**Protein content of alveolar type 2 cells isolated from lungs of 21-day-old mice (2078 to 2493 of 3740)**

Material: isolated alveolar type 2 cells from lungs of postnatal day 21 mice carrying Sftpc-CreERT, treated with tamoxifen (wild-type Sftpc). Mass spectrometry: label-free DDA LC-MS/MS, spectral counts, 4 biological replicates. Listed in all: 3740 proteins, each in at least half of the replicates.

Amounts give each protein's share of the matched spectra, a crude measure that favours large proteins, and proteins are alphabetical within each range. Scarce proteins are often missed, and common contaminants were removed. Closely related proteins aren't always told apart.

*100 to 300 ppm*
Multidrug resistance-associated protein 1 (Abcc1); Actin-binding LIM protein 1 (Ablim1); Active breakpoint cluster region-related protein (Abr); Low molecular weight phosphotyrosine protein phosphatase (Acp1); Acylglycerol kinase, mitochondrial (Agk); S-adenosylhomocysteine hydrolase-like protein 1 (Ahcyl1); Adenylate kinase 4, mitochondrial (Ak4); N-acetylglucosamine-6-phosphate deacetylase (Amdhd2); MICOS complex subunit Mic26 (Apoo); Adenine phosphoribosyltransferase (Aprt); Aquaporin-5 (Aqp5); Serine/threonine-protein kinase A-Raf (Araf); AT-rich interactive domain-containing protein 1A (Arid1a); ADP-ribosylation factor-like protein 6-interacting protein 1 (Arl6ip1); ADP-ribosylation factor-like protein 8A (Arl8a); ATP synthase F(1) complex subunit epsilon, mitochondrial (Atp5f1e); Copper-transporting ATPase 2 (Atp7b); Apoptosis regulator BAX (Bax); Tyrosine-protein kinase BAZ1B (Baz1b); Bridge-like lipid transfer protein family member 3B (Bltp3b); Calcium-binding protein 39-like (Cab39l); Macrophage-capping protein (Capg); Calcyphosin-like protein (Capsl); Craniofacial development protein 1 (Cfdp1); MICOS complex subunit Mic25 (Chchd6); Chloride channel CLIC-like protein 1 (Clcc1); Collagen alpha-2(IV) chain (Col4a2); Collagen alpha-2(VI) chain (Col6a2); COP9 signalosome complex subunit 3 (Cops3); Carboxypeptidase Q (Cpq).
Cleavage and polyadenylation specificity factor subunit 3 (Cpsf3); Cyclic AMP-responsive element-binding protein 1 (Creb1); Spliceosome-associated protein CWC15 homolog (Cwc15); Uncharacterized protein C11orf16 homolog (D7h11orf16); Density-regulated protein (Denr); DnaJ homolog subfamily B member 13 (Dnajb13); Dynein axonemal light chain 1 (Dnal1); Dedicator of cytokinesis protein 9 (Dock9); Protein DOP1B (Dop1b); Developmentally-regulated GTP-binding protein 1 (Drg1); tRNA-dihydrouridine(47) synthase [NAD(P)(+)]-like (Dus3l); Dynein light chain Tctex-type 1 (Dynlt1); 3-beta-hydroxysteroid-Delta(8),Delta(7)-isomerase (Ebp); Enoyl-CoA hydratase domain-containing protein 3, mitochondrial (Echdc3); Peroxisomal bifunctional enzyme (Ehhadh); Translation initiation factor eIF2B subunit delta (Eif2b4); Translation initiation factor eIF2B subunit epsilon (Eif2b5); Eukaryotic translation initiation factor 3 subunit M (Eif3m); Elongator complex protein 1 (Elp1); Cytosolic endo-beta-N-acetylglucosaminidase (Engase); FAS-associated factor 1 (Faf1); Fumarylacetoacetase (Fah); Fibrillin-1 (Fbn1); F-box only protein 22 (Fbxo22); F-BAR domain only protein 2 (Fcho2); Peptidyl-prolyl cis-trans isomerase FKBP10 (Fkbp10); Peptidyl-prolyl cis-trans isomerase FKBP2 (Fkbp2); Ferritin heavy chain (Fth1); H/ACA ribonucleoprotein complex subunit 1 (Gar1); Vitamin K-dependent gamma-carboxylase (Ggcx).
Mannose-1-phosphate guanylyltransferase regulatory subunit alpha (Gmppa); Guanine nucleotide-binding protein G(q) subunit alpha (Gnaq); Guanine nucleotide-binding protein-like 1 (Gnl1); Golgin subfamily A member 5 (Golga5); Golgi integral membrane protein 4 (Golim4); Golgi SNAP receptor complex member 2 (Gosr2); GPI-anchor transamidase component GPAA1 (Gpaa1); Growth factor receptor-bound protein 2 (Grb2); Glutathione S-transferase Mu 5 (Gstm5); H1.10 linker histone (H1f10); H-2 class I histocompatibility antigen, K-B alpha chain (H2-K1); Hydroxyacylglutathione hydrolase, mitochondrial (Hagh); Beta-hexosaminidase subunit beta (Hexb); Signal peptide peptidase (Hm13); Protein Hook homolog 3 (Hook3); Hydroxysteroid dehydrogenase-like protein 2 (Hsdl2); Intraflagellar transport protein 27 homolog (Ift27); Importin-4 (Ipo4); Integrin alpha-V (Itgav); Potassium channel regulatory protein (Kcnrg); 3-ketodihydrosphingosine reductase (Kdsr); Kinesin-like protein KIF3A (Kif3a); Importin subunit alpha-3 (Kpna4); La-related protein 1 (Larp1); Lysocardiolipin acyltransferase 1 (Lclat1); LEM domain-containing protein 2 (Lemd2); LIM domain-containing protein 1 (Limd1); Latexin (Lxn); Protein MAL2 (Mal2); Alpha-mannosidase 2 (Man2a1).
Alpha-mannosidase 2C1 (Man2c1); Dual specificity mitogen-activated protein kinase kinase 3 (Map2k3); MICOS complex subunit MIC13 (Micos13); Mid1-interacting protein 1 (Mid1ip1); Malonyl-CoA decarboxylase, mitochondrial (Mlycd); Mitochondrial pyruvate carrier 1 (Mpc1); Mitochondrial pyruvate carrier 2 (Mpc2); Metastasis-associated protein MTA1 (Mta1); ATP synthase F(0) complex subunit 8 (Mtatp8); Mevalonate kinase (Mvk); NADH dehydrogenase [ubiquinone] 1 alpha subcomplex assembly factor 2 (Ndufaf2); NADH dehydrogenase [ubiquinone] 1 beta subcomplex subunit 5, mitochondrial (Ndufb5); NADH dehydrogenase [ubiquinone] 1 beta subcomplex subunit 7 (Ndufb7); NADH dehydrogenase [ubiquinone] 1 beta subcomplex subunit 8, mitochondrial (Ndufb8); NADH dehydrogenase [ubiquinone] 1 beta subcomplex subunit 9 (Ndufb9); Serine/threonine-protein kinase Nek7 (Nek7); Protein NipSnap homolog 1 (Nipsnap1); Neuroplastin (Nptn); Sterol-4-alpha-carboxylate 3-dehydrogenase, decarboxylating (Nsdhl); Cytosolic purine 5'-nucleotidase (Nt5c2); 7-methylguanosine phosphate-specific 5'-nucleotidase (Nt5c3b); Diphosphoinositol polyphosphate phosphohydrolase 3-alpha (Nudt10); Nuclear pore complex protein Nup88 (Nup88); Protein odr-4 homolog (Odr4); Protein OS-9 (Os9); Serine/threonine-protein kinase OSR1 (Oxsr1); Parkin coregulated gene protein homolog (Pacrg); Programmed cell death protein 6 (Pdcd6); PDZ and LIM domain protein 7 (Pdlim7); Proline-, glutamic acid- and leucine-rich protein 1 (Pelp1).
Serine/threonine-protein phosphatase PGAM5, mitochondrial (Pgam5); Putative phospholipase B-like 2 (Plbd2); 1-phosphatidylinositol 4,5-bisphosphate phosphodiesterase gamma-1 (Plcg1); Procollagen-lysine,2-oxoglutarate 5-dioxygenase 1 (Plod1); Phospholipid scramblase 1 (Plscr1); Protein phosphatase methylesterase 1 (Ppme1); Protein phosphatase 1 regulatory subunit 1B (Ppp1r1b); Serine/threonine-protein phosphatase 4 regulatory subunit 2 (Ppp4r2); Interferon-inducible double-stranded RNA-dependent protein kinase activator A (Prkra); Serine/threonine-protein kinase PRP4 homolog (Prp4k); U4/U6 small nuclear ribonucleoprotein Prp3 (Prpf3); Protein PRRC1 (Prrc1); Tyrosine-protein phosphatase non-receptor type 9 (Ptpn9); Glycogen phosphorylase, muscle form (Pygm); UPF0598 protein C8orf82 homolog (Q8VE95); Rab3 GTPase-activating protein catalytic subunit (Rab3gap1); Ras-related protein Rap-1b (Rap1b); Histone-binding protein RBBP4 (Rbbp4); RNA-binding protein 12 (Rbm12); Pre-mRNA-splicing factor RBM22 (Rbm22); Regenerating islet-derived protein 3-gamma (Reg3g); Ribonuclease T2-B (Rnaset2b); Reactive oxygen species modulator 1 (Romo1); Oxygen-regulated protein 1 (Rp1); Small ribosomal subunit protein eS27 (Rps27); Ribosomal protein S6 kinase alpha-1 (Rps6ka1); Protein S100-A13 (S100a13); Protein S100-A16 (S100a16); Small COPII coat GTPase SAR1A (Sar1a); Stabilizer of axonemal microtubules 2 (Saxo2).
Secretory carrier-associated membrane protein 1 (Scamp1); Sodium channel and clathrin linker 1 (Sclt1); Translocation protein SEC62 (Sec62); Protein sel-1 homolog 1 (Sel1l); Shootin-1 (Shtn1); Solute carrier family 12 member 7 (Slc12a7); SWI/SNF-related matrix-associated actin-dependent regulator of chromatin subfamily B member 1 (Smarcb1); Small nuclear ribonucleoprotein G (Snrpg); SPARC (Sparc); Spermidine synthase (Srm); Signal transducer and transcription activator 6 (Stat6); Serine/threonine-protein kinase 26 (Stk26); Stomatin (Stom); Syntaxin-4 (Stx4); Sulfotransferase 1A1 (Sult1a1); Small ubiquitin-related modifier 3 (Sumo3); Synaptojanin-2-binding protein (Synj2bp); Tapasin (Tapbp); Thymocyte nuclear protein 1 (Thyn1); Transmembrane 9 superfamily member 1 (Tm9sf1); Tropomodulin-1 (Tmod1); Protein O-mannosyl-transferase TMTC3 (Tmtc3); Protein disulfide-isomerase TMX3 (Tmx3); Mitochondrial import receptor subunit TOM5 homolog (Tomm5); Transformer-2 protein homolog alpha (Tra2a); Trafficking protein particle complex subunit 3 (Trappc3); TRIO and F-actin-binding protein (Triobp); Elongation factor Ts, mitochondrial (Tsfm); Tetratricopeptide repeat protein 39A (Ttc39a); Tubulin beta-2A chain (Tubb2a).
UDP-N-acetylhexosamine pyrophosphorylase (Uap1); Ubiquitin-like protein 4A (Ubl4a); UBX domain-containing protein 1 (Ubxn1); Cytochrome b-c1 complex subunit 9 (Uqcr10); Uroporphyrinogen decarboxylase (Urod); Ubiquitin carboxyl-terminal hydrolase 15 (Usp15); Vacuolar protein sorting-associated protein VTA1 homolog (Vta1); WW domain-binding protein 2 (Wbp2); WD repeat-containing protein 11 (Wdr11); Zinc finger protein 22 (Znf22).

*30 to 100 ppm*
Acetoacetyl-CoA synthetase (Aacs); Peroxisomal acyl-coenzyme A oxidase 2 (Acox2); Proteasomal ubiquitin receptor ADRM1 (Adrm1); Protein argonaute-1 (Ago1); Adenylate kinase 7 (Ak7); Retinal dehydrogenase 2 (Aldh1a2); Acidic leucine-rich nuclear phosphoprotein 32 family member E (Anp32e); AP-1 complex subunit sigma-1A (Ap1s1); DCC-interacting protein 13-alpha (Appl1).
Arf-GAP with Rho-GAP domain, ANK repeat and PH domain-containing protein 1 (Arap1); Arfaptin-2 (Arfip2); Isoaspartyl peptidase/L-asparaginase (Asrgl1); Sodium/potassium-transporting ATPase subunit alpha-2 (Atp1a2); BolA-like protein 1 (Bola1); Coiled-coil and C2 domain-containing protein 1B (Cc2d1b); Coiled-coil domain-containing protein 187 (Ccdc187); Serine/threonine-protein kinase MRCK gamma (Cdc42bpg); Cyclin-dependent kinase 9 (Cdk9).
Choline/ethanolaminephosphotransferase 1 (Cept1); Cilia- and flagella-associated protein 20 (Cfap20); Mitochondrial intermembrane space import and assembly protein 40 (Chchd4); Chromodomain-helicase-DNA-binding protein 2 (Chd2); Chromatin target of PRMT1 protein (Chtop); Probable cytosolic iron-sulfur protein assembly protein CIAO1 (Ciao1); CBY1-interacting BAR domain-containing protein 2 (Cibar2); Cold-inducible RNA-binding protein (Cirbp); Centriolin (Cntrl).
Conserved oligomeric Golgi complex subunit 7 (Cog7); Collagen alpha-1(I) chain (Col1a1); Catechol O-methyltransferase (Comt); COP9 signalosome complex subunit 6 (Cops6); Cytochrome c oxidase subunit 7C, mitochondrial (Cox7c); Copine-1 (Cpne1); Protein disulfide isomerase Creld1 (Creld1); Quinone oxidoreductase-like protein 2 (Cryzl2); Beta-catenin-like protein 1 (Ctnnbl1).
CTP synthase 2 (Ctps2); NADH-cytochrome b5 reductase 1 (Cyb5r1); DENN domain-containing protein 4C (Dennd4c); Deoxyguanosine kinase, mitochondrial (Dguok); DnaJ homolog subfamily A member 4 (Dnaja4); DnaJ homolog subfamily B member 6 (Dnajb6); DnaJ homolog subfamily C member 10 (Dnajc10); DnaJ heat shock protein family (Hsp40) member C13 (Dnajc13); Mitochondrial import inner membrane translocase subunit TIM14 (Dnajc19).
DnaJ homolog subfamily C member 9 (Dnajc9); Protein DPCD (Dpcd); Protein Dr1 (Dr1); Cytoplasmic dynein 2 intermediate chain 2 (Dync2i2); Dynein light chain Tctex-type 4 (Dynlt4); Double zinc ribbon and ankyrin repeat-containing protein 1 (Dzank1); Epithelial cell transforming sequence 2 oncogene-like (Ect2l); Endothelial differentiation-related factor 1 (Edf1); Eukaryotic translation initiation factor 1 (Eif1).
Eukaryotic translation initiation factor 4 gamma 3 (Eif4g3); EARP and GARP complex-interacting protein 1 (Eipr1); ER membrane protein complex subunit 6 (Emc6); Ectonucleoside triphosphate diphosphohydrolase 5 (Entpd5); Epsin-3 (Epn3); Exocyst complex component 5 (Exoc5); Exocyst complex component 8 (Exoc8); Protein FAM162A (Fam162a); Protein FAM91A1 (Fam91a1).
Fructose-1,6-bisphosphatase isozyme 2 (Fbp2); FH1/FH2 domain-containing protein 1 (Fhod1); Ketosamine-3-kinase (Fn3krp); Protein FRG1 (Frg1); FSD1-like protein (Fsd1l); Cyclin-G-associated kinase (Gak); Guanylate-binding protein 2 (Gbp2); Elongation factor G, mitochondrial (Gfm1); Uncharacterized protein C1orf87 homolog (Gm12695).
Guanine nucleotide-binding protein G(I)/G(S)/G(T) subunit beta-1 (Gnb1); Dihydroxyacetone phosphate acyltransferase (Gnpat); Glucosamine-6-phosphate deaminase 2 (Gnpda2); Golgi membrane protein 1 (Golm1); Probable glutathione peroxidase 8 (Gpx8); Growth factor receptor-bound protein 14 (Grb14); General transcription factor 3C polypeptide 4 (Gtf3c4); GTP-binding protein 4 (Gtpbp4); H-2 class II histocompatibility antigen, A-Q beta chain (H2-Ab1).
H2B.U histone 2 (H2bu2); Haloacid dehalogenase-like hydrolase domain-containing protein 2 (Hdhd2); Protein HEXIM1 (Hexim1); Adenosine 5'-monophosphoramidase HINT3 (Hint3); Heat shock 70 kDa protein 13 (Hspa13); 17S U2 SnRNP complex component HTATSF1 (Htatsf1); Antiviral innate immune response effector IFIT1 (Ifit1); Intraflagellar transport protein 56 (Ift56); Intraflagellar transport protein 80 homolog (Ift80).
Importin-9 (Ipo9); Iodotyrosine deiodinase 1 (Iyd); Kelch repeat and BTB domain-containing protein 11 (Kbtbd11); Inward rectifier potassium channel 13 (Kcnj13); GTPase KRas (Kras); Ragulator complex protein LAMTOR2 (Lamtor2); Glutathione S-transferase LANCL1 (Lancl1); La-related protein 7 (Larp7); Leiomodin-1 (Lmod1).
LRAT domain containing 1 (Lratd2); U6 snRNA-associated Sm-like protein LSm2 (Lsm2); Acyl-protein thioesterase 2 (Lypla2); Protein mab-21-like 4 (Mab21l4); Mapk-regulated corepressor-interacting protein 1 (Mcrip1); Protein MEMO1 (Memo1); Methyltransferase like 27 (Mettl27); Protein MIX23 (Mix23); Motile sperm domain-containing protein 2 (Mospd2).
Serine/threonine-protein kinase mTOR (Mtor); Mucin-1 (Muc1); Musculoskeletal embryonic nuclear protein 1 (Mustn1); c-Myc-binding protein (Mycbp); N-alpha-acetyltransferase 50 (Naa50); Neuroblastoma amplified sequence (Nbas); NADH dehydrogenase [ubiquinone] 1 beta subcomplex subunit 6 (Ndufb6); NADH dehydrogenase [ubiquinone] 1 subunit C2 (Ndufc2); Negative elongation factor A (Nelfa).
Nuclear factor 1 A-type (Nfia); NPC intracellular cholesterol transporter 1 (Npc1); ADP-ribose pyrophosphatase, mitochondrial (Nudt9); Protein numb homolog (Numb); Outer dynein arm-docking complex subunit 1 (Odad1); Outer dynein arm-docking complex subunit 3 (ODAD3); Outer dynein arm-docking complex subunit 4 (Odad4); Oxysterol-binding protein-related protein 9 (Osbpl9); P2X purinoceptor 4 (P2rx4).
Polyadenylate-binding protein (Pabpc4); Pterin-4-alpha-carbinolamine dehydratase 2 (Pcbd2); Peroxisomal trans-2-enoyl-CoA reductase (Pecr); Prefoldin subunit 5 (Pfdn5); Lysine-specific demethylase PHF2 (Phf2); D-3-phosphoglycerate dehydrogenase (Phgdh); Phosphatidylinositol 4-kinase type 2-beta (Pi4k2b); GPI-anchor transamidase component PIGU (Pigu); Peptidyl-prolyl cis-trans isomerase NIMA-interacting 4 (Pin4).
Phosphatidylinositol 5-phosphate 4-kinase type-2 gamma (Pip4k2c); 1-phosphatidylinositol 4,5-bisphosphate phosphodiesterase beta-3 (Plcb3); DNA-directed RNA polymerase II subunit RPB3 (Polr2c); DNA-directed RNA polymerases I, II, and III subunit RPABC1 (Polr2e); DNA-directed RNA polymerases I, II, and III subunit RPABC3 (Polr2h); Serine/threonine-protein phosphatase 2A 56 kDa regulatory subunit alpha isoform (Ppp2r5a); Serine/threonine-protein phosphatase 4 catalytic subunit (Ppp4c); Serine/threonine-protein phosphatase 6 regulatory subunit 3 (Ppp6r3); Palmitoyl-protein thioesterase 1 (Ppt1).
Protein kinase C iota type (Prkci); Proline dehydrogenase 1, mitochondrial (Prodh); Pre-mRNA-splicing factor 38A (Prpf38a); Pre-mRNA-splicing factor 38B (Prpf38b); U4/U6 small nuclear ribonucleoprotein Prp4 (Prpf4); Exopolyphosphatase PRUNE1 (Prune1); Peroxiredoxin-like 2A (Prxl2a); Proteasome activator complex subunit 3 (Psme3); Focal adhesion kinase 1 (Ptk2).
Tyrosine-protein phosphatase non-receptor type 1 (Ptpn1); Signal recognition particle 19 kDa protein (Q8BZ07); Ras-related protein Rab-33B (Rab33b); DNA repair protein RAD50 (Rad50); Rap1 GTPase-activating protein 1 (Rap1gap); RNA-binding protein 15 (Rbm15); RNA-binding protein 26 (Rbm26); RNA-binding protein with multiple splicing (Rbpms); Retinol dehydrogenase 13 (Rdh13).
Receptor expression-enhancing protein 6 (Reep6); Transcription factor p65 (Rela); Regulator of microtubule dynamics protein 3 (Rmdn3); mRNA cap guanine-N(7) methyltransferase (Rnmt); RNA-binding protein with serine-rich domain 1 (Rnps1); Small ribosomal subunit protein eS27-like (Rps27l); Ras-related GTP-binding protein A (Rraga); Ras-related protein R-Ras2 (Rras2); RNA 3'-terminal phosphate cyclase (RtcA).
Selenocysteine lyase (Scly); Stromal cell-derived factor 2 (Sdf2); 45 kDa calcium-binding protein (Sdf4); SH3 domain-binding glutamic acid-rich-like protein 3 (Sh3bgrl3); SH3 domain-binding protein 1 (Sh3bp1); NAD-dependent protein deacetylase sirtuin-2 (Sirt2); Superkiller complex protein 8 (Skic8); Zinc transporter SLC39A7 (Slc39a7); Small acidic protein (Smap).
Survival of motor neuron-related-splicing factor 30 (Smndc1); Sphingomyelin phosphodiesterase 4 (Smpd4); Spermine synthase (Sms); Synaptosomal-associated protein 29 (Snap29); U2 small nuclear ribonucleoprotein B'' (Snrpb2); Small nuclear ribonucleoprotein E (Snrpe); Sorting nexin-7 (Snx7); Sorting nexin-9 (Snx9); Sorbin and SH3 domain-containing protein 1 (Sorbs1).
Sperm flagellar protein 1 (Spef1); Sequestosome-1 (Sqstm1); Signal recognition particle 14 kDa protein (Srp14); Serine and arginine-rich splicing factor 11 (Srsf11); Single-stranded DNA-binding protein, mitochondrial (Ssbp1); Syntaxin-5 (Stx5); Syntaxin-binding protein 2 (Stxbp2); Transforming acidic coiled-coil-containing protein 1 (Tacc1); Tax1-binding protein 3 (Tax1bp3).
F-box-like/WD repeat-containing protein TBL1X (Tbl1x); THO complex subunit 1 (Thoc1); Tight junction protein ZO-3 (Tjp3); Transmembrane emp24 domain-containing protein 5 (Tmed5); Transmembrane protein 214 (Tmem214); Target of Myb1 membrane trafficking protein (Tom1); TRAF3-interacting protein 1 (Traf3ip1); Tumor protein p53-inducible protein 11 (Trp53i11); Tumor susceptibility gene 101 protein (Tsg101).
Tetratricopeptide repeat protein 21A (Ttc21a); Tubulin alpha-4A chain (Tuba4a); Thioredoxin domain-containing protein 12 (Txndc12); Thioredoxin reductase 3 (Txnrd3); Ubiquitin-like modifier-activating enzyme 5 (Uba5); Ubiquitin-like modifier-activating enzyme 6 (Uba6); SUMO-conjugating enzyme UBC9 (Ube2i); Ubiquitin-conjugating enzyme E2 K (Ube2k); Ubiquitin-like protein 5 (Ubl5).
Ubiquitin-fold modifier-conjugating enzyme 1 (Ufc1); Prefoldin subunit 3 (Vbp1); Vacuolar protein-sorting-associated protein 25 (Vps25); Vacuolar protein-sorting-associated protein 36 (Vps36); WW domain-binding protein 11 (Wbp11); tRNA (34-2'-O)-methyltransferase regulator WDR6 (Wdr6); YTH domain-containing protein 1 (Ythdc1); Zinc finger CCCH domain-containing protein 14 (Zc3h14); Zinc finger RNA-binding protein (Zfr).
Centromere/kinetochore protein zw10 homolog (Zw10).